# Proteins in Percoll-purified mitochondria from mouse kidney (1 to 196 of 1570)

Mitochondria were isolated from kidneys of adult C57BL/6N mice of both sexes by differential centrifugation and a Percoll density gradient, then analysed by label-free mass spectrometry. Kidney tubule cells are mitochondria-rich and carry out amino acid handling, gluconeogenesis and detoxification alongside energy production.

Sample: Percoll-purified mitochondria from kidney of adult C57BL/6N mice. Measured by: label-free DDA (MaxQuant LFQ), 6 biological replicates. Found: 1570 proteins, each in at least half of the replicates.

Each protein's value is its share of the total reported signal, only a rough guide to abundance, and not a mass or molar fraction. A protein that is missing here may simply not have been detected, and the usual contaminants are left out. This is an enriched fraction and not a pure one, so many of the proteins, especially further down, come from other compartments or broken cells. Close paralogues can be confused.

rank	gene	protein	share (ppm)
1	Atp5f1b	ATP synthase F(1) complex catalytic subunit beta, mitochondrial	39000
2	Atp5f1a	ATP synthase F(1) complex subunit alpha, mitochondrial	31000
3	Hspd1	60 kDa heat shock protein, mitochondrial	25000
4	Aco2	Aconitate hydratase, mitochondrial	24000
5	Aldh6a1	Methylmalonate-semialdehyde/malonate-semialdehyde dehydrogenase [acylating], mitochondrial	21000
6	Acadm	Medium-chain specific acyl-CoA dehydrogenase, mitochondrial	18000
7	Acsm2	Acyl-coenzyme A synthetase ACSM2, mitochondrial	18000
8	Mdh2	Malate dehydrogenase, mitochondrial	15000
9	Hspa9	Stress-70 protein, mitochondrial	14000
10	Pc	Pyruvate carboxylase, mitochondrial	14000
11	Etfa	Electron transfer flavoprotein subunit alpha, mitochondrial	13000
12	Acat1	Acetyl-CoA acetyltransferase, mitochondrial	12000
13	Oxct1	Succinyl-CoA:3-ketoacid coenzyme A transferase 1, mitochondrial	12000
14	Sdha	Succinate dehydrogenase [ubiquinone] flavoprotein subunit, mitochondrial	11000
15	Aldh4a1	Delta-1-pyrroline-5-carboxylate dehydrogenase, mitochondrial	10000
16	Idh2	Isocitrate dehydrogenase [NADP], mitochondrial	9900
17	Hadh	Hydroxyacyl-coenzyme A dehydrogenase, mitochondrial	9400
18	Uqcrc1	Cytochrome b-c1 complex subunit 1, mitochondrial	9100
19	Keg1	Glycine N-acyltransferase-like protein Keg1	8800
20	Aldh2	Aldehyde dehydrogenase, mitochondrial	8700
21	Fh	Fumarate hydratase, mitochondrial	8500
22	Ldhd	Probable D-lactate dehydrogenase, mitochondrial	8400
23	Mtco2	Cytochrome c oxidase subunit 2	8300
24	Atp5pd	ATP synthase peripheral stalk subunit d, mitochondrial	8000
25	Dld	Dihydrolipoyl dehydrogenase, mitochondrial	7800
26	Aadat	Kynurenine/alpha-aminoadipate aminotransferase, mitochondrial	7500
27	Acadl	Long-chain specific acyl-CoA dehydrogenase, mitochondrial	7000
28	Ogdh	2-oxoglutarate dehydrogenase complex component E1	6900
29	Uqcrc2	Cytochrome b-c1 complex subunit 2, mitochondrial	6900
30	Etfb	Electron transfer flavoprotein subunit beta	6400
31	Tufm	Elongation factor Tu, mitochondrial	6400
32	Nnt	NAD(P) transhydrogenase, mitochondrial	6300
33	Hspe1	10 kDa heat shock protein, mitochondrial	6300
34	Hadha	Trifunctional enzyme subunit alpha, mitochondrial	6300
35	Glud1	Glutamate dehydrogenase 1, mitochondrial	6300
36	Suclg2	Succinate--CoA ligase [GDP-forming] subunit beta, mitochondrial	6000
37	Cox5a	Cytochrome c oxidase subunit 5A, mitochondrial	5900
38	Ivd	Isovaleryl-CoA dehydrogenase, mitochondrial	5900
39	Ndufs1	NADH-ubiquinone oxidoreductase 75 kDa subunit, mitochondrial	5800
40	Acaa2	3-ketoacyl-CoA thiolase, mitochondrial	5700
41	Atp5po	ATP synthase peripheral stalk subunit OSCP, mitochondrial	5700
42	Idh3a	Isocitrate dehydrogenase [NAD] subunit alpha, mitochondrial	5700
43	Got2	Aspartate aminotransferase, mitochondrial	5500
44	Slc25a4	ADP/ATP translocase 1	5300
45	Slc25a3	Solute carrier family 25 member 3	5200
46	Sod2	Superoxide dismutase [Mn], mitochondrial	5200
47	Atp5pb	ATP synthase peripheral stalk subunit b, mitochondrial	5200
48	Ehhadh	Peroxisomal bifunctional enzyme	5100
49	Acads	Short-chain specific acyl-CoA dehydrogenase, mitochondrial	5000
50	Cox5b	Cytochrome c oxidase subunit 5B, mitochondrial	4900
51	Gatm	Glycine amidinotransferase, mitochondrial	4900
52	Cox4i1	Cytochrome c oxidase subunit 4 isoform 1, mitochondrial	4900
53	Immt	MICOS complex subunit Mic60	4700
54	Gatd3	Glutamine amidotransferase-like class 1 domain-containing protein 3, mitochondrial	4600
55	Echs1	Enoyl-CoA hydratase, mitochondrial	4600
56	Glyat	Glycine N-acyltransferase	4400
57	Dlst	Dihydrolipoyllysine-residue succinyltransferase component of 2-oxoglutarate dehydrogenase complex, mitochondrial	4300
58	Cox6c	Cytochrome c oxidase subunit 6C	4300
59	Cyc1	Cytochrome c1, heme protein, mitochondrial	4300
60	Sdhb	Succinate dehydrogenase [ubiquinone] iron-sulfur subunit, mitochondrial	4200
61	Acadvl	Very long-chain specific acyl-CoA dehydrogenase, mitochondrial	4100
62	Vdac1	Non-selective voltage-gated ion channel VDAC1	4100
63	Suclg1	Succinate--CoA ligase [ADP/GDP-forming] subunit alpha, mitochondrial	4000
64	Bdh1	D-beta-hydroxybutyrate dehydrogenase, mitochondrial	3900
65	Cs	Citrate synthase, mitochondrial	3900
66	Ndufa4	Cytochrome c oxidase subunit NDUFA4	3800
67	Cryzl2	Quinone oxidoreductase-like protein 2	3700
68	Uqcrfs1	Cytochrome b-c1 complex subunit Rieske, mitochondrial	3700
69	Mccc1	Methylcrotonoyl-CoA carboxylase subunit alpha, mitochondrial	3700
70	Etfdh	Electron transfer flavoprotein-ubiquinone oxidoreductase, mitochondrial	3600
71	Acsm3	Acyl-coenzyme A synthetase ACSM3, mitochondrial	3500
72	Abat	4-aminobutyrate aminotransferase, mitochondrial	3500
73	Dlat	Dihydrolipoyllysine-residue acetyltransferase component of pyruvate dehydrogenase complex, mitochondrial	3500
74	Prdx5	Peroxiredoxin-5, mitochondrial	3500
75	Hadhb	Trifunctional enzyme subunit beta, mitochondrial	3500
76	Pcca	Propionyl-CoA carboxylase alpha chain, mitochondrial	3400
77	Pdha1	Pyruvate dehydrogenase E1 component subunit alpha, somatic form, mitochondrial	3400
78	Atp5c1	ATP synthase subunit gamma	3400
79	Pdhb	Pyruvate dehydrogenase E1 component subunit beta, mitochondrial	3300
80	Sucla2	Succinate--CoA ligase [ADP-forming] subunit beta, mitochondrial	3300
81	Cpt2	Carnitine O-palmitoyltransferase 2, mitochondrial	3300
82	Acsm1	Acyl-coenzyme A synthetase ACSM1, mitochondrial	3300
83	Prdx3	Thioredoxin-dependent peroxide reductase, mitochondrial	3200
84	Cox6a1	Cytochrome c oxidase subunit 6A1, mitochondrial	3100
85	Bphl	Serine hydrolase BPHL	3100
86	Uqcrb	Cytochrome b-c1 complex subunit 7	3100
87	Ndufa10	NADH dehydrogenase [ubiquinone] 1 alpha subcomplex subunit 10, mitochondrial	3100
88	Lrpprc	Leucine-rich PPR motif-containing protein, mitochondrial	3100
89	Aifm1	Apoptosis-inducing factor 1, mitochondrial	3000
90	Slc25a13	Electrogenic aspartate/glutamate antiporter SLC25A13, mitochondrial	3000
91	Aass	Alpha-aminoadipic semialdehyde synthase, mitochondrial	3000
92	Ndufs2	NADH dehydrogenase [ubiquinone] iron-sulfur protein 2, mitochondrial	2900
93	Ppa2	Inorganic pyrophosphatase 2, mitochondrial	2900
94	Slc25a5	ADP/ATP translocase 2	2900
95	Chdh	Choline dehydrogenase, mitochondrial	2900
96	Ak4	Adenylate kinase 4, mitochondrial	2800
97	Chchd3	MICOS complex subunit Mic19	2800
98	Ndufa9	NADH dehydrogenase [ubiquinone] 1 alpha subcomplex subunit 9, mitochondrial	2800
99	Vwa8	von Willebrand factor A domain-containing protein 8	2800
100	Phb2	Prohibitin-2	2800
101	Decr1	2,4-dienoyl-CoA reductase [(3E)-enoyl-CoA-producing], mitochondrial	2800
102	Uqcrh	Cytochrome b-c1 complex subunit 6, mitochondrial	2800
103	Ndufs3	NADH dehydrogenase [ubiquinone] iron-sulfur protein 3, mitochondrial	2700
104	Shmt2	Serine hydroxymethyltransferase, mitochondrial	2700
105	Pccb	Propionyl-CoA carboxylase beta chain, mitochondrial	2700
106	Phb1	Prohibitin 1	2700
107	Trap1	Heat shock protein 75 kDa, mitochondrial	2700
108	Ndufv1	NADH dehydrogenase [ubiquinone] flavoprotein 1, mitochondrial	2600
109	Dbt	Lipoamide acyltransferase component of branched-chain alpha-keto acid dehydrogenase complex, mitochondrial	2500
110	Hibadh	3-hydroxyisobutyrate dehydrogenase, mitochondrial	2500
111	Aldh7a1	Alpha-aminoadipic semialdehyde dehydrogenase	2400
112	Mccc2	Methylcrotonoyl-CoA carboxylase beta chain, mitochondrial	2400
113	Sardh	Sarcosine dehydrogenase, mitochondrial	2400
114	Vdac2	Non-selective voltage-gated ion channel VDAC2	2400
115	Cox6b1	Cytochrome c oxidase subunit 6B1	2300
116	Ak3	GTP:AMP phosphotransferase AK3, mitochondrial	2300
117	Acss1	Acetyl-coenzyme A synthetase 2-like, mitochondrial	2300
118	Slc25a11	Mitochondrial 2-oxoglutarate/malate carrier protein	2200
119	Cox7a2	Cytochrome c oxidase subunit 7A2, mitochondrial	2200
120	Sfxn1	Sideroflexin-1	2100
121	Mmut	Methylmalonyl-CoA mutase, mitochondrial	2100
122	Atp5pf	ATP synthase peripheral stalk subunit F6, mitochondrial	2100
123	Lactb2	Endoribonuclease LACTB2	2100
124	Isoc2a	Isochorismatase domain-containing protein 2A	2100
125	Cat	Catalase	2100
126	Letm1	Mitochondrial proton/calcium exchanger protein	2100
127	Idh3b	Isocitrate dehydrogenase	2100
128	Hsd3b9	Hydroxy-delta-5-steroid dehydrogenase, 3 beta- and steroid delta-isomerase 9	2000
129	Nudt19	Acyl-coenzyme A diphosphatase NUDT19	2000
130	Lonp1	Lon protease homolog, mitochondrial	1900
131	Slc25a12	Electrogenic aspartate/glutamate antiporter SLC25A12, mitochondrial	1900
132	Hsd17b10	3-hydroxyacyl-CoA dehydrogenase type-2	1900
133	Acad9	Complex I assembly factor ACAD9, mitochondrial	1900
134	Atp5if1	ATPase inhibitor, mitochondrial	1800
135	Ech1	Delta(3,5)-Delta(2,4)-dienoyl-CoA isomerase, mitochondrial	1800
136	Rida	2-iminobutanoate/2-iminopropanoate deaminase	1800
137	Slc25a10	Mitochondrial dicarboxylate carrier	1700
138	Gcdh	Glutaryl-CoA dehydrogenase, mitochondrial	1700
139	Eci1	Enoyl-CoA delta isomerase 1, mitochondrial	1700
140	Cisd1	CDGSH iron-sulfur domain-containing protein 1	1700
141	Acad10	Acyl-CoA dehydrogenase family member 10	1700
142	Ndufv2	NADH dehydrogenase [ubiquinone] flavoprotein 2, mitochondrial	1700
143	Pecr	Peroxisomal trans-2-enoyl-CoA reductase	1700
144	Hint2	Adenosine 5'-monophosphoramidase HINT2	1700
145	Amacr	Alpha-methylacyl-CoA racemase	1700
146	Ndufs6	NADH dehydrogenase [ubiquinone] iron-sulfur protein 6, mitochondrial	1600
147	Ak2	Adenylate kinase 2, mitochondrial	1600
148	Atp5f1d	ATP synthase F(1) complex subunit delta, mitochondrial	1600
149	Clybl	Citramalyl-CoA lyase, mitochondrial	1600
150	Hmgcl	Hydroxymethylglutaryl-CoA lyase, mitochondrial	1600
151	Atp1a1	Sodium/potassium-transporting ATPase subunit alpha-1	1600
152	Dmgdh	Dimethylglycine dehydrogenase, mitochondrial	1600
153	Hoga1	4-hydroxy-2-oxoglutarate aldolase, mitochondrial	1500
154	Oat	Ornithine aminotransferase, mitochondrial	1500
155	Gpd2	Glycerol-3-phosphate dehydrogenase, mitochondrial	1500
156	Ethe1	Persulfide dioxygenase ETHE1, mitochondrial	1500
157	Kyat3	Kynurenine--oxoglutarate transaminase 3	1500
158	Aldh5a1	Succinate-semialdehyde dehydrogenase, mitochondrial	1500
159	Prodh	Proline dehydrogenase 1, mitochondrial	1500
160	Ndufb10	NADH dehydrogenase [ubiquinone] 1 beta subcomplex subunit 10	1500
161	Acot2	Acyl-coenzyme A thioesterase 2, mitochondrial	1400
162	Aldh9a1	4-trimethylaminobutyraldehyde dehydrogenase	1400
163	Adhfe1	Hydroxyacid-oxoacid transhydrogenase, mitochondrial	1400
164	Ndufa8	NADH dehydrogenase [ubiquinone] 1 alpha subcomplex subunit 8	1400
165	Ndufab1	Acyl carrier protein, mitochondrial	1400
166	Lap3	Cytosol aminopeptidase	1300
167	Uqcrq	Cytochrome b-c1 complex subunit 8	1300
168	Ndufa6	NADH dehydrogenase [ubiquinone] 1 alpha subcomplex subunit 6	1300
169	Slc27a2	Long-chain fatty acid transport protein 2	1300
170	Hibch	3-hydroxyisobutyryl-CoA hydrolase, mitochondrial	1300
171	Nipsnap1	Protein NipSnap homolog 1	1300
172	Acot13	Acyl-coenzyme A thioesterase 13	1300
173	Cryz	Quinone oxidoreductase	1300
174	Opa1	Dynamin-like GTPase OPA1, mitochondrial	1200
175	Ndufs4	NADH dehydrogenase [ubiquinone] iron-sulfur protein 4, mitochondrial	1200
176	Sqor	Sulfide:quinone oxidoreductase, mitochondrial	1200
177	Akr1a1	Aldo-keto reductase family 1 member A1	1200
178	Actg1	Actin, cytoplasmic 2	1200
179	Vdac3	Non-selective voltage-gated ion channel VDAC3	1200
180	Ndufa5	NADH dehydrogenase [ubiquinone] 1 alpha subcomplex subunit 5	1200
181	Atp5mg	ATP synthase F(0) complex subunit g, mitochondrial	1200
182	Fahd1	Oxaloacetate tautomerase FAHD1, mitochondrial	1200
183	Dglucy	D-glutamate cyclase, mitochondrial	1200
184	Akr7a2	Aflatoxin B1 aldehyde reductase member 2	1200
185	Ndufv3	NADH:ubiquinone oxidoreductase core subunit V3	1100
186	Agxt2	Alanine--glyoxylate aminotransferase 2, mitochondrial	1100
187	Tst	Thiosulfate sulfurtransferase	1100
188	Mtarc2	Mitochondrial amidoxime reducing component 2	1100
189	Fahd2a	Oxaloacetate tautomerase Fahd2a, mitochondrial	1100
190	Acox1	Peroxisomal acyl-coenzyme A oxidase 1	1100
191	Coq9	Ubiquinone biosynthesis protein COQ9, mitochondrial	1100
192	Ndufc2	NADH dehydrogenase [ubiquinone] 1 subunit C2	1100
193	Cpt1a	Carnitine O-palmitoyltransferase 1, liver isoform	1000
194	Echdc2	Enoyl-CoA hydratase domain-containing protein 2, mitochondrial	1000
195	Acsm5	Acyl-coenzyme A synthetase ACSM5, mitochondrial	1000
196	Iars2	Isoleucine--tRNA ligase, mitochondrial	1000

Alongside ATP synthase and TCA cycle enzymes, the list holds enzymes typical of renal proximal tubule. These include the xenobiotic acyl-CoA synthetase ACSM2, the glycine N-acyltransferase-like KEG1, and glycine amidinotransferase (GATM), the first enzyme of creatine synthesis. The peroxisomal bifunctional enzyme EHHADH is also prominent, pointing to some peroxisomes in the preparation.